Aqp5, Aquaporin-5 in Rattus norvegicus [P47864]

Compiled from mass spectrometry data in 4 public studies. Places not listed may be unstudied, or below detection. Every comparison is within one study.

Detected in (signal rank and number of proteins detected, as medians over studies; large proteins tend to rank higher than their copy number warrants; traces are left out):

* lung — #680 of 5100 (3 studies, 540 to 2900)
* submandibular gland — #2600 of 4700 (1 study)

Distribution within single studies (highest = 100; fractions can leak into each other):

* lung 100

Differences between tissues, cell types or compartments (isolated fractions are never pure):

* kidney vs lung [Rattus norvegicus]: quantified only in lung (n=8, technical repeats)
* lung vs kidney [Rattus norvegicus]: quantified only in lung (n=4)